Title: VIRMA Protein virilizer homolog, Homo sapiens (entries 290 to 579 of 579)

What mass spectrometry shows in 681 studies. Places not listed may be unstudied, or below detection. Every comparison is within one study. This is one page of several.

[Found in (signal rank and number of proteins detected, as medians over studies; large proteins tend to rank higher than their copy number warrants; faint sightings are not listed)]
* colon goblet cells  #3100 of 6800 (1 study)
* pelvis bone marrow  #2800 of 5500 (1 study)
* WM239A cells  #3300 of 7200 (1 study)
* neural stem cells  #3500 of 8400 (2 studies, 3300 to 3800)
* liver sinusoidal endothelial cells  #3200 of 6800 (1 study)
* iPSC-derived myoblasts  #2900 of 5700 (1 study)
* breast tumor  #3000 of 5800 (2 studies, 2000 to 3900)
* mesangial cells  #3200 of 6800 (1 study)
* kidney organoids  #2500 of 4200 (1 study)
* T-REx-293 cells  #3300 of 7100 (2 studies, 2600 to 3900)
* JeKo-1 cells  #2900 of 5500 (1 study)
* Ishikawa cells  #3200 of 6800 (1 study)
* mobilized peripheral blood CD34+ cells  #3600 of 8300 (1 study)
* cerebral organoids  #3300 of 6800 (5 studies, 300 to 3600)
* vertebra bone marrow  #2900 of 5400 (1 study)
* naive pluripotent stem cells  #2600 of 4300 (1 study)
* trophectoderm-like cells  #3700 of 8600 (1 study)
* diffuse intrinsic pontine glioma cells  #2300 of 3300 (1 study)
* prostate cancer organoids  #3400 of 7100 (1 study)
* leukemic stem/progenitor cells  #3600 of 7800 (1 study)
* A549 cells  #3400 of 6900 (19 studies, middle half 3000 to 3800)
* T cells  #2900 of 5100 (1 study)
* NT2-D1 cells  #2800 of 4800 (1 study)
* BLM cells  #3600 of 7700 (1 study)
* RD cells  #3600 of 7700 (2 studies, 2900 to 4200)
* mesenchymal stem cells  #3400 of 6900 (2 studies, 2700 to 4100)
* CD4+CCR6+ T cells  #2900 of 5000 (1 study)
* SW1463 cells  #3800 of 8600 (1 study)
* valve interstitial cells  #3600 of 7600 (1 study)
* MCF10A cells  #3500 of 7200 (5 studies, 1100 to 4700)
* DAOY cells  #3200 of 5900 (2 studies, 3100 to 3200)
* hTERT RPE-1 cells  #3600 of 7800 (2 studies, 2500 to 4700)
* A549 cells (Homo sapiens with Simian adenovirus Y25 with Severe acute respiratory syndrome coronavirus 2)  #3300 of 6400 (1 study)
* pelvis  #3000 of 5400 (1 study)
* HepAD38 cells  #2700 of 4400 (1 study)
* GSC456 glioblastoma stem cells  #3400 of 7000 (1 study)
* THP-1 macrophages  #3100 of 5600 (3 studies, 2800 to 3100)
* BE(2)-C cells  #3600 of 7400 (1 study)
* SK-MEL-147 cells  #3700 of 8000 (1 study)
* HEL cells  #3100 of 5500 (1 study)
* SKOV3-IP1 cells  #3300 of 6300 (1 study)
* NCI-H2030 cells  #3700 of 7900 (1 study)
* H4 cells  #3000 of 5100 (1 study)
* SK-MEL-2 cells  #3700 of 8000 (1 study)
* LPS141 cells  #3800 of 8200 (1 study)
* ovarian tumor  #3600 of 7300 (3 studies, 3200 to 3900)
* HUVEC  #3700 of 7500 (4 studies, 2200 to 4600)
* RPMI-8226 cells  #3300 of 6200 (2 studies, 2500 to 4200)
* H460 cells  #3400 of 6500 (1 study)
* ChiPS4 cells  #2600 of 3900 (1 study)
* T47D cells  #3200 of 5700 (4 studies, 1000 to 4000)
* DKFZ-BT66 cells  #3300 of 5700 (1 study)
* skull bone marrow  #2900 of 4300 (1 study)
* vertebra  #3300 of 5700 (1 study)
* myotubes  #3000 of 4800 (1 study)
* MEG-01 cells  #3700 of 7300 (2 studies, 2800 to 4600)
* HepG2 cells  #3600 of 7000 (16 studies, middle half 2700 to 3900)
* HaCaT cells  #3700 of 7100 (4 studies, 560 to 4500)
* H441 cells  #3800 of 7600 (3 studies, 2000 to 4500)
* SCC13 cells  #2900 of 4400 (1 study)
* MV4-11 cells  #3700 of 7000 (4 studies, 2300 to 4300)
* pancreas  #3500 of 6200 (1 study)
* RPE-1 cells  #3000 of 4600 (1 study)
* foreskin fibroblasts  #3700 of 7200 (1 study)
* BJ-5ta cells  #3500 of 6400 (1 study)
* DKFZ-BT40 cells  #3300 of 5600 (1 study)
* MelJuSo cells  #3100 of 5000 (2 studies, 2300 to 4000)
* intermediate monocytes  #2900 of 4100 (1 study)
* AMO-1 cells  #3200 of 5300 (1 study)
* PANC-1 cells  #3800 of 7200 (4 studies, 2900 to 4500)
* patient-derived glioblastoma cells  #2800 of 4100 (1 study)
* THP-1 cells (Homo sapiens with Semliki Forest virus)  #3100 of 4900 (1 study)
* LS174T cells  #3500 of 6000 (1 study)
* NCI-H1975 cells  #4000 of 7900 (1 study)
* blood neutrophils  #3200 of 5000 (1 study)
* cortical organoids  #3200 of 4900 (3 studies, 2600 to 3200)
* pancreatic neuroendocrine neoplasm  #3800 of 7000 (1 study)
* dental pulp stem cells  #3000 of 4400 (1 study)
* bone marrow plasma cells  #3500 of 5900 (1 study)
* MFM223 and MDA-MB-231 cells  #3800 of 6900 (1 study)
* A549-ACE2 cells (Homo sapiens with Severe acute respiratory syndrome-related coronavirus)  #3500 of 5700 (1 study)
* N/TERT keratinocytes  #3200 of 4700 (1 study)
* neutrophils  #3300 of 5000 (1 study)
* SW1990 cells  #3900 of 7000 (1 study)
* iPSC-derived dopaminergic neurons  #4400 of 8800 (1 study)
* HFF-1 cells  #3900 of 7200 (2 studies, 2600 to 5300)
* iPSC-derived astrocytes (Homo sapiens with JC polyomavirus)  #4000 of 7600 (1 study)
* melanoma  #4000 of 7400 (2 studies, 3800 to 4200)
* U-87 MG cells  #4200 of 7900 (2 studies, 4100 to 4300)
* A375R cells  #3500 of 5600 (1 study)
* SK-N-SH cells (Homo sapiens with Severe acute respiratory syndrome coronavirus 2)  #3200 of 4600 (1 study)
* KMS-34 cells  #3200 of 4700 (1 study)
* adrenal gland  #3900 of 6900 (2 studies, 3400 to 4400)
* skin fibroblasts  #3800 of 6500 (2 studies, 2700 to 5000)
* NB1 cells  #4400 of 8300 (2 studies)
* DU145 cells  #3800 of 6200 (2 studies, 3700 to 3800)
* CD4+ CAR-T cells  #3400 of 5100 (1 study)
* pleura  #3600 of 5500 (1 study)
* glioblastoma cells  #4500 of 8700 (2 studies, 2600 to 6500)
* kidney cortex  #3800 of 6200 (1 study)
* KM12SM cells  #4000 of 6700 (1 study)
* neurons  #3700 of 5800 (1 study)
* QBI-293 cells  #4100 of 7000 (1 study)
* hepatocytes  #3600 of 5200 (1 study)
* HPAC cells  #3900 of 6100 (1 study)
* jejunal enteroids  #4100 of 6700 (1 study)
* RCC4 cells  #4000 of 6300 (1 study)
* hepatic stellate cells  #4100 of 6400 (1 study)
* cholangiocytes  #4400 of 7500 (1 study)
* LGG275 astrocytoma cells  #3700 of 5300 (1 study)
* LNCaP cells  #4100 of 6500 (4 studies, 2200 to 4700)
* brain endothelial cells  #4700 of 8500 (1 study)
* head and neck squamous cell carcinoma tumor  #4900 of 9200 (1 study)
* colon cancer cells  #4000 of 6100 (1 study)
* pancreatic tumor  #4700 of 8200 (2 studies, 4300 to 5100)
* double-positive cells  #3900 of 5800 (1 study)
* cardiac organoids  #4200 of 6600 (1 study)
* placenta barrier model  #4400 of 7000 (1 study)
* HaCaT cells (Homo sapiens with Human alphaherpesvirus 1)  #4000 of 5800 (1 study)
* aortic endothelial cells  #4900 of 8600 (1 study)
* AC16 cells  #4200 of 6500 (2 studies, 3900 to 4500)
* proximal tubular epithelial cells  #4300 of 6400 (1 study)
* synovial membrane  #4500 of 7000 (1 study)
* kidney endothelial cells  #5000 of 8500 (1 study)
* NCI-H292 cells  #4100 of 6000 (1 study)
* metastatic pancreatic ductal adenocarcinoma tumor  #4500 of 7000 (1 study)
* KM12C cells  #4500 of 6800 (1 study)
* lung endothelial cells  #5100 of 8500 (1 study)
* AsPC-1 cells  #4500 of 6700 (1 study)
* liver metastasis  #4600 of 7000 (1 study)
* liver endothelial cells  #5200 of 8400 (1 study)
* kidney tubulointerstitium  #4600 of 6800 (1 study)
* IMR-90 cells  #4900 of 7500 (1 study)
* blood outgrowth endothelial cells  #5200 of 8300 (1 study)
* cardiac endothelial cells  #5300 of 8400 (1 study)
* endothelial colony forming cells  #5400 of 8300 (1 study)
* hESC-derived organoids  #5000 of 7200 (1 study)
* mammary xenograft tumor (Homo sapiens with Mus musculus)  #5500 of 8100 (1 study)

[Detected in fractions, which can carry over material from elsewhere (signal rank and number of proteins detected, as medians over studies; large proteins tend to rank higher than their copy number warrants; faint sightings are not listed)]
* HEK293T cells, FUS droplets  #16 of 2400 (1 study)
* iPSC-derived cardiac fibroblast matrix, decellularized extracellular matrix  #400 of 5700 (1 study)
* RPE1 cells, chromatin  #430 of 4600 (1 study)
* Huh7 cells, nucleus  #430 of 4200 (1 study)
* REH cells, nucleus  #250 of 1400 (1 study)
* HEK293 cells, chromatin  #480 of 4500 (1 study)
* HCT116 cells, nucleus  #500 of 3500 (2 studies, 330 to 660)
* pancreatic cancer cell lines, nucleus  #550 of 2800 (1 study)
* HAP1 cells, nucleus  #510 of 2400 (1 study)
* HEK293 cells, Sarkosyl-soluble fraction  #690 of 3300 (1 study)
* fibroblasts, nucleus (Homo sapiens with Murine respirovirus)  #1100 of 6600 (1 study)
* PC-3 cells, membranes  #950 of 4600 (1 study)
* angular gyrus, sarkosyl-insoluble fraction  #890 of 4000 (1 study)
* naive pluripotent stem cells, chromatin  #1100 of 5600 (1 study)
* fibroblasts, nucleus  #1200 of 6600 (1 study)
* HEK293F cells, nucleus  #1100 of 5100 (1 study)
* U2OS cells, microtubule-enriched residue  #820 of 2800 (1 study)
* LNCaP cells, extracellular vesicles  #990 of 3800 (1 study)
* SU-DHL-5 cells, chromatin  #1000 of 3400 (1 study)
* foreskin fibroblasts, nucleus  #1300 of 4500 (1 study)
* K562 cells, NP-40-soluble fraction  #1500 of 5400 (1 study)

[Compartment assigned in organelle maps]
* nucleus  U2OS cells, NCI-H1568 cells, NCI-H1975 cells, NCI-H2009 cells, Flp-In 293 cells, HEK293 cells, iNeurons

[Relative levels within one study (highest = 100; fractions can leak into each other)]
* BT-549 cells 100, HCC1569 cells 76, HCC1187 cells 75, HCC1954 cells 65, down to SK-BR-3 cells 50
* Kupffer cells 100, liver sinusoidal endothelial cells 91, hepatic stellate cells 31, hepatocytes 11
* RKO cells 100, induced pluripotent stem cells 60, HT-29 cells 38
* RS4;11 cells cell surface 100, BEL-1 cells cell surface 92, KOPN-8 cells cell surface 74, BV-173 cells cell surface 60, down to TOM-1 cells cell surface 39
* RPMI-7951 cells 100, A375 cells 77, G-361 cells 45, SK-MEL-1 cells 45, down to SH-4 cells 39
* induced pluripotent stem cells 100, iPSC-derived endothelial cells 24, HUVEC 20
* Panc 10.05 cells 100, MIA PaCa-2 cells 51, SW1990 cells 47, PANC-1 cells 47, down to AsPC-1 cells 30
* GIN31 cells 100, GIN8 cells 86, GIN28 cells 53, astrocytes 40
* OVSAHO cells 100, ES-2 cells 69, JHOC-5 cells 32, A2780 cells 30, down to KURAMOCHI cells 15
* fractions of neural stem cells: nucleus 100, whole 22, cytosol 21

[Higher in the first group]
* STM METTL3 inhibitor vs DMSO — cultured human cells — 1.4× (n=4)
* cysteine vs untreated — human cultured cells — 1.7× (n=3)
* HCMV infection (48 h) vs mock, in ZAP knockout cells — human HFF-1 foreskin fibroblasts — 1.6× (n=4)
* day 5 vs day 0 of doxycycline-induced NGN3 differentiation — human NGN3-inducible iPSC-derived neurons (NGN3m line) differentiated in culture — 1.5× (n=3)
* hepatocellular carcinoma tumor vs adjacent non-tumor tissue — liver tissue from patients with hepatocellular carcinoma — 2.5× (n=124)
* large cell neuroendocrine carcinoma vs adenocarcinoma — early-stage non-small cell lung cancer tumours — 1.3× (n=10)
* IGF1 supplementation vs none, day 3 of differentiation — primary human myotubes differentiated in culture from skeletal muscle myoblasts in serum-free medium — 4.4× (n=4)
* IGF1 supplementation vs none, day 5 of differentiation — primary human myotubes differentiated in culture from skeletal muscle myoblasts in serum-free medium — 2.1× (n=4)
* day 10 vs day 1 of differentiation, without IGF1 — primary human myotubes differentiated in culture from skeletal muscle myoblasts in serum-free medium — 46× (n=4)
* day 10 vs day 1 of differentiation, with IGF1 — primary human myotubes differentiated in culture from skeletal muscle myoblasts in serum-free medium — 66× (n=4)
* Pladienolide B (1.5 nM, 48 h) vs untreated — human SW620 colorectal adenocarcinoma cells — 1.4× (n=3)
* TNF plus cycloheximide (24 h) vs before treatment — culture supernatant of human THP-1 cells — 2.3× (n=4)
* CPSF6 knockdown vs non-silencing control, both at 39 °C — human U-2 OS osteosarcoma cells — 1.6× (n=4)

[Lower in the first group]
* PTGES3 CRISPRi knockdown vs control sgRNA — human 22Rv1 prostate cancer cells expressing CRISPRi — 1.8× (n=3)
* osteogenic induction for 14 days vs growth medium (day 0), mock control cells — human ASC/TERT1 adipose-derived mesenchymal stem cells carrying an empty vector — 1.6× (n=3)
* EBV infection (14 days) vs uninfected — primary B cells isolated from human peripheral blood and cultured — 1.3× (n=3)
* EBV infection (28 days) vs uninfected — primary B cells isolated from human peripheral blood and cultured — 1.4× (n=3)
* cortical organoids (IDMA medium) vs undifferentiated iPSCs — 10-week cortical organoids differentiated from human induced pluripotent stem cells vs human induced pluripotent stem cells (UCLiOO017-A-1 line) — 1.9× (n=3)
* cortical organoids (BrainPhys medium) vs undifferentiated iPSCs — 10-week cortical organoids differentiated from human induced pluripotent stem cells vs human induced pluripotent stem cells (UCLiOO017-A-1 line) — 6.7× (n=3)
* 5 µM FRB44 vs untreated — patient-derived GNS166 glioma stem cells cultured as adherent neural stem cell cultures — 1.6× (n=4)
* 5 µM FRB56 vs untreated — patient-derived GNS166 glioma stem cells cultured as adherent neural stem cell cultures — 1.5× (n=4)
* CSC-enriched spheroids in serum-free 3D culture vs adherent parental cells in serum-containing medium — human HCT116 colorectal cancer cells — 3.2× (n=3)
* cysteine-free medium vs complete medium (24 h) — human HEK293T cells — 1.7× (n=4)
* 5 uM alpha-amanitin (24 h) vs DMSO control — secretome (conditioned medium) of human Huh-7 cells — 1.7× (n=2)
* Zika virus infection vs mock, in empty-vector control cells — human Huh7.5 hepatoma cells transduced with lentivirus — 2.4× (n=4)
* day 7 vs day 0 of differentiation — human imBMEP-A immortalized bone marrow erythroid progenitor cells — 2.2× (n=8)
* replicative senescent vs proliferative — NP-40-insoluble fraction of human IMR90 lung fibroblasts — 1.6× (n=4)
* day 8 vs day 0 of neuronal differentiation — H9 human embryonic stem cells differentiating into induced neurons by NGN2 induction — 1.3× (n=2)
* day 10 vs day 0 of neuronal differentiation — H9 human embryonic stem cells differentiating into induced neurons by NGN2 induction — 1.4× (n=2)
* day 40 neurons vs undifferentiated iPSCs — human iPSC-derived NGN2-induced glial-free excitatory neurons (igNeurons) differentiated from iPSCs — 2.4× (n=3)
* day 7 of neuronal induction vs undifferentiated iPSCs — human iPSC-derived cells carrying doxycycline-inducible NGN2, cultured feeder-free — 1.6× (n=3)
* day 14 of neuronal induction vs undifferentiated iPSCs — human iPSC-derived cells carrying doxycycline-inducible NGN2, cultured feeder-free — 1.6× (n=3)
* day 60 vs day 5 of maturation, cTnC D65A mutant — human iPSC-derived cardiomyocytes — 4.9× (n=3)
* iPSC-derived endothelial cells (day 21) vs undifferentiated iPSCs — human iPSC-derived endothelial cells vs human induced pluripotent stem cells — 3.3× (n=3)
* day 14 of neuronal differentiation vs undifferentiated iPSCs — human KOLF2.1J iPSCs differentiated into neurons in culture — 1.8× (n=5)
* day 21 of neuronal differentiation vs undifferentiated iPSCs — human KOLF2.1J iPSCs differentiated into neurons in culture — 2× (n=5)
* day 28 of neuronal differentiation vs undifferentiated iPSCs — human KOLF2.1J iPSCs differentiated into neurons in culture — 2.4× (n=5)
* day 17 of differentiation vs day 0 iPSCs — human Ff-I01 iPSCs differentiated into hepatocyte-like cells in 2D culture — 1.5× (n=2)
* day 21 of differentiation vs day 0 iPSCs — human Ff-I01 iPSCs differentiated into hepatocyte-like cells in 2D culture — 1.9× (n=3)
* apical-out suspension culture vs Matrigel culture, both in differentiation medium for 6 days — human jejunal enteroids derived from adult stem cells — 2.3× (n=4)
* heat shock (0 h recovery) vs mock shock — NP-40-soluble proteins of human K562 cells — 1.3× (n=3)
* heat shock (1 h recovery) vs mock shock — NP-40-soluble proteins of human K562 cells — 1.3× (n=3)
* heat shock (2 h recovery) vs mock shock — NP-40-soluble proteins of human K562 cells — 1.3× (n=3)
* ATP6V1E1 knockdown vs non-targeting control — lysosomes isolated by Lyso-IP from human K562 CRISPRi cells (total lysosomal extract) — 1.9× (n=3)
* palbociclib (7 days) vs DMSO, in serum-containing medium — human MDA-MB-231 breast cancer cells — 1.4× (n=2)
* palbociclib (7 days) vs DMSO, serum-free medium for the last 24 h — human MDA-MB-231 breast cancer cells — 1.3× (n=3)
* wheldone (1 µM, 24 h) vs DMSO — human OV231 ovarian cancer cells — 1.6× (n=3)
* RMC-7977 (168 h) vs DMSO — human PANC-1 pancreatic cancer cells — 1.6× (n=3)
* PC3 prostate cancer cells vs benign RWPE-1 cells, both in MEM — human PC3 prostate cancer cells vs human RWPE-1 benign prostate epithelial cells — 1.5× (n=3)
* hypoxia (1% O2, 24 h) vs normoxia (20% O2, 24 h) — primary proximal tubular epithelial cells cultured from human kidney — 1.4× (n=3)
* day 8 vs day 0 of neuronal induction, 2D culture — human ReNcell neural stem cells differentiated into neurons — 1.3× (n=2)
* day 18 vs day 0 of neuronal induction, 2D culture — human ReNcell neural stem cells differentiated into neurons — 1.4× (n=2)
* day 18 vs day 0 of neuronal induction, 3D culture — human ReNcell neural stem cells differentiated into neurons — 1.5× (n=2)
* FT671 vs DMSO, undifferentiated — human SH-SY5Y neuroblastoma cells — 1.9× (n=3)
* temozolomide for 6 days vs untreated — human U251 glioblastoma cells under continuous temozolomide treatment — 1.5× (n=5)

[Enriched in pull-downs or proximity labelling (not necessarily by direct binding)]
* anti-SND1 pull-down vs IgG, uninfected cells — co-immunoprecipitations from human A549-ACE2 cells — 2.9× (n=2)
* XIST RNA FISH+ labeling vs control — streptavidin pull-downs of biotinylated proteins from fixed human cultured cells — 2.8× (n=3)
* guanidine-extracted ECM-enriched fraction vs tissue lysis buffer soluble fraction — engineered vascular tissues (fibrin-based 3D hydrogels) from primary human aortic smooth muscle cells, deglycosylated — 5.4× (n=7)
* BirA*-ARGLU1 pull-down vs BirA* alone, both vehicle-treated — BioID streptavidin pull-downs of BirA*-ARGLU1 from human Flp-In T-REx 293 cells vs streptavidin pull-downs of BirA* control from human Flp-In T-REx 293 cells — 27× (n=2)
* BirA*-ALKBH5 pull-down vs BirA* alone — streptavidin BioID pull-downs from human HEK293 T-REx Flp-In cells — quantified only in ALKBH5 bait (n=3)
* BirA*-CAPAM pull-down vs BirA* alone — streptavidin BioID pull-downs from human HEK293 T-REx Flp-In cells — quantified only in CAPAM bait (n=3)
* METTL3-BirA* (C-terminal) pull-down vs BirA* alone — streptavidin BioID pull-downs from human HEK293 T-REx Flp-In cells — 690× (n=4)
* METTL3-BirA* (C-terminal) pull-down vs NLS-BirA* — streptavidin BioID pull-downs from human HEK293 T-REx Flp-In cells — 510× (n=4); this study has 2 more such comparisons
* EYA4-APEX vs cytosolic APEX — APEX proximity-labelling streptavidin pull-downs from human HEK293 cells expressing mu-opioid receptor — 4.6× (n=3)
* full-length RNPS1-TurboID vs NLS-TurboID control — streptavidin pull-downs of biotinylated proteins from human HEK293 Flp-In T-REx cells expressing FLAG-TurboID constructs — quantified only in RNPS1 full-length (n=4)
* RNPS1 RRM-TurboID vs NLS-TurboID control — streptavidin pull-downs of biotinylated proteins from human HEK293 Flp-In T-REx cells expressing FLAG-TurboID constructs — quantified only in RNPS1 RRM (n=4)
* Flag-GNL3 pull-down vs Flag vector control pull-down — anti-Flag pull-downs from human HEK293 cells stably expressing Flag vector or Flag-GNL3 — quantified only in Flag-GNL3 (n=3)
* wild-type eGFP-FUS co-IP vs FLAG-eGFP control co-IP — anti-GFP co-IPs from human HEK293T cells expressing eGFP-tagged proteins — 420× (n=3)
* P525L eGFP-FUS co-IP vs FLAG-eGFP control co-IP — anti-GFP co-IPs from human HEK293T cells expressing eGFP-tagged proteins — 610× (n=3)
* H1.2 pull-down vs empty beads — Strep-Tactin pull-downs from human HEK293T cell lysate — 160× (n=3)
* organic solvent extraction followed by Ti4+-IMAC capture vs total cell lysate — human 293T cells — 14× (n=3)
* anti-GFP vs anti-IgG pull-down, cells expressing GFP — immunoprecipitates from human HEK293T cells — quantified only in anti-GFP, GFP (n=3)
* K1 anti-dsRNA antibody pull-down vs control, after RNase T1 treatment — anti-dsRNA antibody pull-downs from RNase T1-treated human HEK293T cell lysate — 7.9× (n=4)
* VPS72 antibody IP vs GFP antibody IP — native mononucleosome chromatin immunoprecipitates from human HEK293T cells — 7.3× (n=2)
* PRPF6 pull-down vs no-antibody control — immunoprecipitates from iPSC-derived human neural stem cells (day 15) — 18× (n=4)
* StcE E447D pull-down vs unenriched lysate — StcE E447D mucin pull-downs from human K562 leukemia cell lysate vs human K562 leukemia cell lysate — 420× (n=3)
* SRSF7-GFP pull-down vs GFP alone, both with DMSO-free untreated cells — anti-GFP pull-downs from human MDA-MB-231 cells expressing SRSF7-GFP vs anti-GFP pull-downs from human MDA-MB-231 cells expressing GFP — quantified only in SRSF7-GFP DMSO (n=4)
* UV crosslinked vs non-crosslinked — RNA-binding protein eRIC pull-downs from cultured patient-derived human osteosarcoma cells — 2.5× (n=8)
* NS5 BioID vs negative control — BioID proximity-labelled proteins from human T-REx HEK293 cells — 4.2× (n=4)
* TurboID-TAp53β pull-down vs TurboID alone — streptavidin pull-downs from human U2OS Flp-In T-REx cells expressing TurboID fusions, induced with tetracycline for 24 h — 11× (n=3)
* TurboID-Δ133p53α pull-down vs TurboID alone — streptavidin pull-downs from human U2OS Flp-In T-REx cells expressing TurboID fusions, induced with tetracycline for 24 h — 6.2× (n=3)
* TurboID-Δ133p53β pull-down vs TurboID alone — streptavidin pull-downs from human U2OS Flp-In T-REx cells expressing TurboID fusions, induced with tetracycline for 24 h — 3.9× (n=3)
* TurboID-Δ40p53α pull-down vs TurboID alone — streptavidin pull-downs from human U2OS Flp-In T-REx cells expressing TurboID fusions, induced with tetracycline for 24 h — 8.7× (n=3)

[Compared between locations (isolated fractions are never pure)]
* blood outgrowth endothelial cells vs umbilical vein endothelial cells, both untreated — Homo sapiens — 1.5× lower (n=3)
* nucleus vs cytosol, resting cells — Homo sapiens CD4+ T cells — 9.9× higher (n=3)
* nucleus vs cytoplasm in mock-infected cells — Homo sapiens cultured cells — 140× higher (n=4)
* exomeres vs extracellular vesicle pellet, 2D culture — conditioned medium of human DiFi colorectal cancer cells — quantified only in Exomere 2D (n=3)
* fibroblasts vs iPSCs — Homo sapiens — 1.7× lower (n=3)
* foreskin fibroblasts vs H9 embryonic stem cells — Homo sapiens — 1.4× lower (n=3)
* foreskin fibroblasts vs HS980 embryonic stem cells — Homo sapiens — 1.3× lower (n=3)
* nuclear vs cytoplasmic fraction, mock-infected — Homo sapiens foreskin fibroblasts — 12× higher (n=3)
* HT-29 cells vs iPSCs — Homo sapiens — 1.6× lower (n=3)
* HUVECs vs iPSCs — Homo sapiens — 4.2× lower (n=3)
* neurites vs somata, wild-type ZNF804A — Homo sapiens iPSC-derived cortical neurons — 2.4× lower (n=5)
* KURAMOCHI vs OVSAHO cells — Homo sapiens — 3.9× lower (n=6)
* KURAMOCHI vs CAOV3 cells — Homo sapiens — 17× lower (n=6)
* liver sinusoidal endothelial cells vs hepatocytes — Homo sapiens — 8.3× higher (n=3)
* nucleus vs whole cell input — human neural stem cells — 3.8× higher (n=4)
* nucleus vs cytosol — human neural stem cells — 4.7× higher (n=4)
* RKO cells vs iPSCs — Homo sapiens — 1.7× higher (n=3)

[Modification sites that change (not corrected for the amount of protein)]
* K1613 acetylation (Q69YN4): HDAC3 knockout with catalytically inactive HDAC3 vs wild type — human HAP1 cells — 1.4× higher (n=3)
* K887 acetylation (Q69YN4): HDAC3 knockout with catalytically inactive HDAC3 vs wild type — human HAP1 cells — 1.3× higher (n=3)
* S133 phosphorylation (Q69YN4): 2 µM rosiglitazone vs solvent control — differentiated human SGBS adipocytes at day 12 — 2.9× higher (n=4)
* S138 phosphorylation (Q69YN4): kinase-dead DYRK1A(K188R)-SFB vs wild-type DYRK1A-SFB overexpression — human RPE-1 retinal pigment epithelial cells — 1.3× lower (n=4)
* S1578 phosphorylation (Q69YN4): monkeypox virus infection (24 h) vs mock — human foreskin fibroblast HFF-1 cells — 1.7× higher (n=5)
* S1578 phosphorylation (Q69YN4): LB-100 (4 µM, 12 h) vs untreated — human SW-480 colorectal adenocarcinoma cells — 1.6× lower (n=4)
* S1579 phosphorylation (Q69YN4): differentiated adipocytes (solvent) vs preadipocytes — differentiated human SGBS adipocytes at day 12 vs human SGBS preadipocytes — 52× lower (n=4)
* S1651 phosphorylation (Q69YN4): 10% serum (10 min) vs untreated — human DLD-1 cells — 2.7× higher (n=4)
* S173 phosphorylation (Q69YN4): calcium ionophore-derived EVs (30 min) vs PBS — human HMEC-1 microvascular endothelial cells — 1.9× lower (n=3)
* S173 phosphorylation (Q69YN4): MRTX1257 (72 h) vs DMSO — human SW837 colorectal cancer cells — 1.5× higher (n=4)
* S1759 phosphorylation (Q69YN4): vvDD-IL2 vaccinia virus infection vs mock — human PANC-1 pancreatic carcinoma cells — 1.3× lower (n=4)
* S222 phosphorylation (Q69YN4): GLP-1 (100 nM) vs buffer with 10 mM glucose — human pancreatic islets from an organ donor — 8.3× higher (n=4)
* S222 phosphorylation (Q69YN4): insulin (10 nM, 15 min) vs unstimulated — human SH-SY5Y neuroblastoma cells, serum-starved for 4 h — 9.5× higher (n=5)
* S222 phosphorylation (Q69YN4): IGF-1 (10 nM, 15 min) vs unstimulated — human SH-SY5Y neuroblastoma cells, serum-starved for 4 h — 5.9× higher (n=6)
* S222 phosphorylation (Q69YN4): 1Ins analog (10 nM, 15 min) vs unstimulated — human SH-SY5Y neuroblastoma cells, serum-starved for 4 h — 9.1× higher (n=6)
* S222 phosphorylation (Q69YN4): LB-100 (4 µM, 12 h) vs untreated — human SW-480 colorectal adenocarcinoma cells — 1.7× lower (n=4)
* S63 phosphorylation (Q69YN4): 10% serum (10 min) vs untreated — human HaCaT cells — 12× lower (n=4)
* T1708 phosphorylation (Q69YN4): vvDD-IL2 vaccinia virus infection vs mock — human PANC-1 pancreatic carcinoma cells — 2.3× lower (n=4)
* T1708 phosphorylation (Q69YN4): LB-100 (4 µM, 12 h) vs untreated — human SW-480 colorectal adenocarcinoma cells — 3.2× higher (n=4)
* T184 phosphorylation (Q69YN4): activation for 18 h vs unstimulated — human Jurkat T cells — 1.8× higher (n=3)